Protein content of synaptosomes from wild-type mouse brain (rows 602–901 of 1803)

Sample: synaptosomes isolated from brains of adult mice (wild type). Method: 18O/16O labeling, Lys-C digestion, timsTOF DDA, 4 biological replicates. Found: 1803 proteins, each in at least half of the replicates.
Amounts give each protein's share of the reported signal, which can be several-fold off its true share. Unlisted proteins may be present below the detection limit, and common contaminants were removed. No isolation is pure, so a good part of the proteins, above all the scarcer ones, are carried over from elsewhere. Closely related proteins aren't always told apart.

Ndufb5 (NADH dehydrogenase [ubiquinone] 1 beta subcomplex subunit 5, mitochondrial): 0.016%; Ppp1cc (Serine/threonine-protein phosphatase PP1-gamma catalytic subunit): 0.016%; Eif4a2 (Eukaryotic initiation factor 4A-II): 0.016%; Klc1 (Kinesin light chain 1): 0.016%; Asrgl1 (Isoaspartyl peptidase/L-asparaginase): 0.016%; Dync1li1 (Cytoplasmic dynein 1 light intermediate chain 1): 0.016%; Skt (Sickle tail protein): 0.016%; Pakap (PALM2-AKAP2 fusion protein): 0.016%; Ppp3cb (Serine/threonine-protein phosphatase 2B catalytic subunit beta isoform): 0.016%; Cpne4 (Copine-4): 0.016%; Aars1 (Alanine--tRNA ligase, cytoplasmic): 0.016%; Sipa1l1 (Signal-induced proliferation-associated 1-like protein 1): 0.016%; Slc12a2 (Solute carrier family 12 member 2): 0.016%; St13 (Hsc70-interacting protein): 0.016%; Aifm1 (Apoptosis-inducing factor 1, mitochondrial): 0.016%; Abi1 (Abl interactor 1): 0.015%; Ivd (Isovaleryl-CoA dehydrogenase, mitochondrial): 0.015%; Actn2 (Alpha-actinin-2): 0.015%; Tmem30a (Cell cycle control protein 50A): 0.015%; Mpc1 (Mitochondrial pyruvate carrier 1): 0.015%; Ndufb3 (NADH dehydrogenase [ubiquinone] 1 beta subcomplex subunit 3): 0.015%; Hpcal4 (Hippocalcin-like protein 4): 0.015%; Dnajb7 (DnaJ homolog subfamily B member 7): 0.015%; Gna13 (Guanine nucleotide-binding protein subunit alpha-13): 0.015%; Akr1b1 (Aldo-keto reductase family 1 member B1): 0.015%; Tf (Serotransferrin): 0.015%; Hras (GTPase HRas): 0.015%; Tmx2 (Thioredoxin-related transmembrane protein 2): 0.015%.
Kctd16 (BTB/POZ domain-containing protein KCTD16): 0.015%; Mink1 (Misshapen-like kinase 1): 0.015%; Glod4 (Glyoxalase domain-containing protein 4): 0.015%; Nebl (LIM zinc-binding domain-containing Nebulette): 0.015%; Arhgap1 (Rho GTPase-activating protein 1): 0.015%; Bcas1 (Breast carcinoma-amplified sequence 1 homolog): 0.015%; Cd47 (Leukocyte surface antigen CD47): 0.015%; Anp32a (Acidic leucine-rich nuclear phosphoprotein 32 family member A): 0.015%; Pfkl (ATP-dependent 6-phosphofructokinase, liver type): 0.014%; Grm3 (Metabotropic glutamate receptor 3): 0.014%; Dlgap2 (Disks large-associated protein 2): 0.014%; Adcy5 (Adenylate cyclase type 5): 0.014%; Psat1 (Phosphoserine aminotransferase): 0.014%; Rab5a (Ras-related protein Rab-5A): 0.014%; Ctsd (Cathepsin D): 0.014%; Ppp2r5c (Serine/threonine-protein phosphatase 2A 56 kDa regulatory subunit gamma isoform): 0.014%; Ran (GTP-binding nuclear protein Ran): 0.014%; Kpnb1 (Importin subunit beta-1): 0.014%; Fis1 (Mitochondrial fission 1 protein): 0.014%; Pacs1 (Phosphofurin acidic cluster sorting protein 1): 0.014%; Mapre2 (Microtubule-associated protein RP/EB family member 2): 0.014%; Cplx1 (Complexin-1): 0.014%; Nnt (NAD(P) transhydrogenase, mitochondrial): 0.014%; Dbnl (Drebrin-like protein): 0.014%; Cdh13 (Cadherin-13): 0.014%; Aqp4 (Aquaporin-4): 0.014%; Kcnma1 (Calcium-activated potassium channel subunit alpha-1): 0.014%; Efhd2 (EF-hand domain-containing protein D2): 0.014%.
Hint1 (Adenosine 5'-monophosphoramidase HINT1): 0.014%; Ppp2r5e (Serine/threonine-protein phosphatase 2A 56 kDa regulatory subunit epsilon isoform): 0.014%; Scn3a (Sodium channel protein type 3 subunit alpha): 0.014%; Calb1 (Calbindin): 0.014%; Dpysl4 (Dihydropyrimidinase-related protein 4): 0.014%; Cds2 (Phosphatidate cytidylyltransferase 2): 0.013%; Rnf17 (RING finger protein 17): 0.013%; Mtnd5 (NADH-ubiquinone oxidoreductase chain 5): 0.013%; Rab6b (Ras-related protein Rab-6B): 0.013%; Kgd4 (Alpha-ketoglutarate dehydrogenase component 4): 0.013%; Mcu (Calcium uniporter protein, mitochondrial): 0.013%; Ndrg4 (Protein NDRG4): 0.013%; Gpx4 (Phospholipid hydroperoxide glutathione peroxidase GPX4): 0.013%; Tppp3 (Tubulin polymerization-promoting protein family member 3): 0.013%; Actr1b (Beta-centractin): 0.013%; Fscn1 (Fascin): 0.013%; Ndufa11 (NADH dehydrogenase [ubiquinone] 1 alpha subcomplex subunit 11): 0.013%; Lrp1 (Prolow-density lipoprotein receptor-related protein 1): 0.013%; Sorbs2 (Sorbin and SH3 domain-containing protein 2): 0.013%; Rab5b (Ras-related protein Rab-5B): 0.013%; Slc7a14 (Solute carrier family 7 member 14): 0.013%; Ola1 (Obg-like ATPase 1): 0.013%; Ppp1r7 (Protein phosphatase 1 regulatory subunit 7): 0.013%; Idh2 (Isocitrate dehydrogenase [NADP], mitochondrial): 0.013%; Snph (Syntaphilin): 0.013%; Dnaja2 (DnaJ homolog subfamily A member 2): 0.013%; Cacna2d3 (Voltage-dependent calcium channel subunit alpha-2/delta-3): 0.013%; Ak1 (Adenylate kinase isoenzyme 1): 0.013%.
Prps1 (Ribose-phosphate pyrophosphokinase 1): 0.013%; Por (NADPH--cytochrome P450 reductase): 0.013%; Mark2 (Serine/threonine-protein kinase MARK2): 0.013%; Adh5 (Alcohol dehydrogenase class-3): 0.013%; Cdh2 (Cadherin-2): 0.013%; Ppme1 (Protein phosphatase methylesterase 1): 0.012%; Bcap31 (B-cell receptor-associated protein 31): 0.012%; Ndufa9 (NADH dehydrogenase [ubiquinone] 1 alpha subcomplex subunit 9, mitochondrial): 0.012%; Pabpc1 (Polyadenylate-binding protein 1): 0.012%; Syt7 (Synaptotagmin-7): 0.012%; Nap1l1 (Nucleosome assembly protein 1-like 1): 0.012%; Ahcyl2 (Putative adenosylhomocysteinase 3): 0.012%; Adam23 (Disintegrin and metalloproteinase domain-containing protein 23): 0.012%; Sncb (Beta-synuclein): 0.012%; Ptpra (Receptor-type tyrosine-protein phosphatase alpha): 0.012%; Pgm2l1 (Glucose 1,6-bisphosphate synthase): 0.012%; Kpna3 (Importin subunit alpha-4): 0.012%; Arfgap1 (ADP-ribosylation factor GTPase-activating protein 1): 0.012%; Fth1 (Ferritin heavy chain): 0.012%; Arhgap32 (Rho GTPase-activating protein 32): 0.012%; Cdk5 (Cyclin-dependent kinase 5): 0.012%; Cdc37 (Hsp90 co-chaperone Cdc37): 0.012%; Epn1 (Epsin-1): 0.012%; Lancl2 (LanC-like protein 2): 0.012%; Trio (Triple functional domain protein): 0.012%; Dlgap1 (Disks large-associated protein 1): 0.012%; Nt5dc3 (5'-nucleotidase domain-containing protein 3): 0.012%; Ap3m2/Ap3m1 (AP-3 complex subunit mu-2): 0.012%.
Fbxo41 (F-box only protein 41): 0.012%; Gpd1 (Glycerol-3-phosphate dehydrogenase [NAD(+)], cytoplasmic): 0.012%; Fkbp4 (Peptidyl-prolyl cis-trans isomerase FKBP4): 0.012%; Ctnnd2 (Catenin delta-2): 0.012%; Psma7 (Proteasome subunit alpha type-7): 0.012%; Coro2b (Coronin-2B): 0.012%; Slc1a4 (Neutral amino acid transporter A): 0.012%; S100b (Protein S100-B): 0.012%; Tpm1 (Tropomyosin alpha-1 chain): 0.012%; Itsn1 (Intersectin-1): 0.011%; Ppib (Peptidyl-prolyl cis-trans isomerase B): 0.011%; Pde10a (cAMP and cAMP-inhibited cGMP 3',5'-cyclic phosphodiesterase 10A): 0.011%; Dbi (Acyl-CoA-binding protein): 0.011%; Gnai2 (Guanine nucleotide-binding protein G(i) subunit alpha-2): 0.011%; Usp9x (Ubiquitin carboxyl-terminal hydrolase 9X): 0.011%; Nbea (Neurobeachin): 0.011%; Gnas (Guanine nucleotide-binding protein G(s) subunit alpha isoforms short): 0.011%; Timm44 (Mitochondrial import inner membrane translocase subunit TIM44): 0.011%; Grin2a (Glutamate receptor ionotropic, NMDA 2A): 0.011%; Gpr37l1 (G-protein coupled receptor 37-like 1): 0.011%; Cacnb4 (Voltage-dependent L-type calcium channel subunit beta-4): 0.011%; Ezr (Ezrin): 0.011%; Arl6ip5 (PRA1 family protein 3): 0.011%; Cntnap1 (Contactin-associated protein 1): 0.011%; Snap25 (Synaptosomal-associated protein 25): 0.011%; Csnk2a1 (Casein kinase II subunit alpha): 0.011%; Git1 (ARF GTPase-activating protein GIT1): 0.011%; Snx2 (Sorting nexin-2): 0.011%.
Pfn2 (Profilin-2): 0.011%; App (Amyloid-beta precursor protein): 0.011%; Cyb5r1 (NADH-cytochrome b5 reductase 1): 0.011%; Dnajc5 (DnaJ homolog subfamily C member 5): 0.011%; Aldh3a2 (Aldehyde dehydrogenase family 3 member A2): 0.011%; Acsbg1 (Long-chain-fatty-acid--CoA ligase ACSBG1): 0.011%; Rab5c (Ras-related protein Rab-5C): 0.011%; Gabra1 (Gamma-aminobutyric acid receptor subunit alpha-1): 0.011%; Abr (Active breakpoint cluster region-related protein): 0.011%; Gnal (Guanine nucleotide-binding protein G(olf) subunit alpha): 0.011%; Nefh (Neurofilament heavy polypeptide): 0.011%; Ca4 (Carbonic anhydrase 4): 0.011%; Ndrg1 (Protein NDRG1): 0.011%; Dlgap4 (Disks large-associated protein 4): 0.01%; Endod1 (Endonuclease domain-containing 1 protein): 0.01%; Ube2n (Ubiquitin-conjugating enzyme E2 N): 0.01%; Hepacam (Hepatic and glial cell adhesion molecule): 0.01%; Rapgef2 (Rap guanine nucleotide exchange factor 2): 0.01%; Psmc3 (26S proteasome regulatory subunit 6A): 0.01%; Necap1 (Adaptin ear-binding coat-associated protein 1): 0.01%; Acsl1 (Long-chain-fatty-acid--CoA ligase 1): 0.01%; Ptprn2 (Receptor-type tyrosine-protein phosphatase N2): 0.01%; Prkar1a (cAMP-dependent protein kinase type I-alpha regulatory subunit): 0.01%; Ablim2 (Actin-binding LIM protein 2): 0.01%; Hagh (Hydroxyacylglutathione hydrolase, mitochondrial): 0.01%; Naxe (NAD(P)H-hydrate epimerase): 0.01%; Ap1g1 (AP-1 complex subunit gamma-1): 0.01%; Pitpna (Phosphatidylinositol transfer protein alpha isoform): 0.01%.
Cdc42 (Cell division control protein 42 homolog): 0.01%; Gas7 (Growth arrest-specific protein 7): 0.01%; Ppp5c (Serine/threonine-protein phosphatase 5): 0.0099%; Mtx2 (Metaxin-2): 0.0098%; Tmed10 (Transmembrane emp24 domain-containing protein 10): 0.0098%; Omg (Oligodendrocyte-myelin glycoprotein): 0.0098%; Esd (S-formylglutathione hydrolase): 0.0097%; Etfa (Electron transfer flavoprotein subunit alpha, mitochondrial): 0.0097%; Gsk3b (Glycogen synthase kinase-3 beta): 0.0097%; Rasal1 (RasGAP-activating-like protein 1): 0.0097%; Acadl (Long-chain specific acyl-CoA dehydrogenase, mitochondrial): 0.0096%; Traf3 (TNF receptor-associated factor 3): 0.0096%; Sacm1l (Phosphatidylinositol-3-phosphatase SAC1): 0.0095%; Cspg5 (Chondroitin sulfate proteoglycan 5): 0.0095%; Rap2a (Ras-related protein Rap-2a): 0.0095%; Wdr47 (WD repeat-containing protein 47): 0.0095%; Cacna1e (Voltage-dependent R-type calcium channel subunit alpha-1E): 0.0095%; Rab21 (Ras-related protein Rab-21): 0.0095%; Rhog (Rho-related GTP-binding protein RhoG): 0.0094%; Mfn2 (Mitofusin-2): 0.0094%; Gria3 (Glutamate receptor 3): 0.0094%; Sv2c (Synaptic vesicle glycoprotein 2C): 0.0094%; Sh3bgrl3 (SH3 domain-binding glutamic acid-rich-like protein 3): 0.0093%; Wfs1 (Wolframin): 0.0093%; Atad3a (ATPase family AAA domain-containing protein 3A): 0.0093%; Elfn2 (Protein phosphatase 1 regulatory subunit 29): 0.0092%; Glrx3 (Glutaredoxin-3): 0.0092%; Eef1g (Elongation factor 1-gamma): 0.0092%.
Hycc2 (Hyccin 2): 0.0092%; Syne1 (Nesprin-1): 0.0092%; Impa1 (Inositol monophosphatase 1): 0.0091%; Psmb1 (Proteasome subunit beta type-1): 0.0091%; Hspa1a/Hspa1b (Heat shock 70 kDa protein 1A): 0.0091%; Ptpa (Serine/threonine-protein phosphatase 2A activator): 0.0091%; Csnk2b (Casein kinase II subunit beta): 0.0091%; Cmpk1 (UMP-CMP kinase): 0.009%; Psma5 (Proteasome subunit alpha type-5): 0.009%; Kcnj10 (ATP-sensitive inward rectifier potassium channel 10): 0.009%; Dlgap3 (Disks large-associated protein 3): 0.0089%; Ttc7b (Tetratricopeptide repeat protein 7B): 0.0089%; Nf1 (Neurofibromin): 0.0089%; Gabbr2 (Gamma-aminobutyric acid type B receptor subunit 2): 0.0089%; C2cd2l (Phospholipid transfer protein C2CD2L): 0.0089%; Rufy3 (Protein RUFY3): 0.0089%; Ipo5 (Importin-5): 0.0088%; Snap47 (Synaptosomal-associated protein 47): 0.0088%; Septin2 (Septin-2): 0.0087%; Cacng3 (Voltage-dependent calcium channel gamma-3 subunit): 0.0087%; Eci1 (Enoyl-CoA delta isomerase 1, mitochondrial): 0.0087%; Ppp1ca (Serine/threonine-protein phosphatase PP1-alpha catalytic subunit): 0.0087%; Iqsec2 (IQ motif and SEC7 domain-containing protein 2): 0.0087%; Pcbp2/Pcbp1 (Poly(rC)-binding protein 2): 0.0087%; Ddb1 (DNA damage-binding protein 1): 0.0087%; Pdia4 (Protein disulfide-isomerase A4): 0.0086%; Gabarapl2 (Gamma-aminobutyric acid receptor-associated protein-like 2): 0.0086%; Rheb (GTP-binding protein Rheb): 0.0086%.
Alg2 (Alpha-1,3/1,6-mannosyltransferase ALG2): 0.0086%; Diras2 (GTP-binding protein Di-Ras2): 0.0086%; Plppr4 (Phospholipid phosphatase-related protein type 4): 0.0085%; Ppa2 (Inorganic pyrophosphatase 2, mitochondrial): 0.0085%; Bcat1 (Branched-chain-amino-acid aminotransferase, cytosolic): 0.0085%; Me3 (NADP-dependent malic enzyme, mitochondrial): 0.0085%; Ruvbl2 (RuvB-like 2): 0.0085%; Rps3a (Small ribosomal subunit protein eS1): 0.0085%; Stx7 (Syntaxin-7): 0.0084%; Nudc (Nuclear migration protein nudC): 0.0084%; Lnpk (Endoplasmic reticulum junction formation protein lunapark): 0.0084%; Myo6 (Unconventional myosin-VI): 0.0084%; H1-2/H1-3 (Histone H1.2): 0.0084%; Usp14 (Ubiquitin carboxyl-terminal hydrolase 14): 0.0083%; Abhd12 (Lysophosphatidylserine lipase ABHD12): 0.0083%; Cops3 (COP9 signalosome complex subunit 3): 0.0083%; Ablim1 (Actin-binding LIM protein 1): 0.0083%; Lamp1 (Lysosome-associated membrane glycoprotein 1): 0.0083%; Psmd1 (26S proteasome non-ATPase regulatory subunit 1): 0.0082%; Eif5a/Eif5a2 (Eukaryotic translation initiation factor 5A-1): 0.0082%; Nras (GTPase NRas): 0.0082%; Ndufa13 (NADH dehydrogenase [ubiquinone] 1 alpha subcomplex subunit 13): 0.0081%; Pde1b (Dual specificity calcium/calmodulin-dependent 3',5'-cyclic nucleotide phosphodiesterase 1B): 0.0081%; Timm9 (Mitochondrial import inner membrane translocase subunit Tim9): 0.0081%; Dnajc11 (DnaJ homolog subfamily C member 11): 0.0081%; Hprt1 (Hypoxanthine-guanine phosphoribosyltransferase): 0.008%; Ralgapb (Ral GTPase-activating protein subunit beta): 0.008%; Asap1 (Arf-GAP with SH3 domain, ANK repeat and PH domain-containing protein 1): 0.008%.
Gstm5 (Glutathione S-transferase Mu 5): 0.008%; Hibch (3-hydroxyisobutyryl-CoA hydrolase, mitochondrial): 0.008%; Adcyap1r1 (Pituitary adenylate cyclase-activating polypeptide type I receptor): 0.0079%; Bphl (Serine hydrolase BPHL): 0.0079%; Aldh1b1 (Aldehyde dehydrogenase X, mitochondrial): 0.0079%; Slc44a2 (Choline transporter-like protein 2): 0.0079%; Skp1 (S-phase kinase-associated protein 1): 0.0079%; Mpp3 (MAGUK p55 subfamily member 3): 0.0079%; Ndufa6 (NADH dehydrogenase [ubiquinone] 1 alpha subcomplex subunit 6): 0.0078%; Ptk2b (Protein-tyrosine kinase 2-beta): 0.0078%; Rap1gap (Rap1 GTPase-activating protein 1): 0.0078%; Ptges3 (Prostaglandin E synthase 3): 0.0078%; Afdn (Afadin): 0.0078%; Ntrk2 (BDNF/NT-3 growth factors receptor): 0.0077%; Ppa1 (Inorganic pyrophosphatase): 0.0077%; Rcn2 (Reticulocalbin-2): 0.0076%; Ncs1 (Neuronal calcium sensor 1): 0.0076%; Mapk10 (Mitogen-activated protein kinase 10): 0.0076%; Myl6 (Myosin light polypeptide 6): 0.0076%; Blmh (Bleomycin hydrolase): 0.0076%; Aldh6a1 (Methylmalonate-semialdehyde/malonate-semialdehyde dehydrogenase [acylating], mitochondrial): 0.0076%; Smpd3 (Sphingomyelin phosphodiesterase 3): 0.0076%; Arl8a (ADP-ribosylation factor-like protein 8A): 0.0075%; Eif4b (Eukaryotic translation initiation factor 4B): 0.0075%; Hmgcl (Hydroxymethylglutaryl-CoA lyase, mitochondrial): 0.0075%; Psap (Prosaposin): 0.0075%; Ndufs7 (NADH dehydrogenase [ubiquinone] iron-sulfur protein 7, mitochondrial): 0.0074%; Ly6h (Lymphocyte antigen 6H): 0.0074%.
Tm9sf2 (Transmembrane 9 superfamily member 2): 0.0074%; Akr1a1 (Aldo-keto reductase family 1 member A1): 0.0074%; Mical3 ([F-actin]-monooxygenase MICAL3): 0.0074%; Madd (MAP kinase-activating death domain protein): 0.0073%; Eps15l1 (Epidermal growth factor receptor substrate 15-like 1): 0.0073%; Rmdn3 (Regulator of microtubule dynamics protein 3): 0.0073%; Rgs7bp (Regulator of G-protein signaling 7-binding protein): 0.0073%; Mpp2 (MAGUK p55 subfamily member 2): 0.0073%; Sars1 (Serine--tRNA ligase, cytoplasmic): 0.0073%; Kcna1 (Potassium voltage-gated channel subfamily A member 1): 0.0073%; Dgkb (Diacylglycerol kinase beta): 0.0073%; Thnsl1 (Threonine synthase-like 1): 0.0072%; Tomm40 (Mitochondrial import receptor subunit TOM40 homolog): 0.0072%; Plpp3 (Phospholipid phosphatase 3): 0.0072%; Ehd1 (EH domain-containing protein 1): 0.0072%; Adcy9 (Adenylate cyclase type 9): 0.0072%; Snx3 (Sorting nexin-3): 0.0072%; Mapk8ip3 (C-Jun-amino-terminal kinase-interacting protein 3): 0.0071%; Gars1 (Glycine--tRNA ligase): 0.0071%; Atp6v1g1 (V-type proton ATPase subunit G 1): 0.0071%.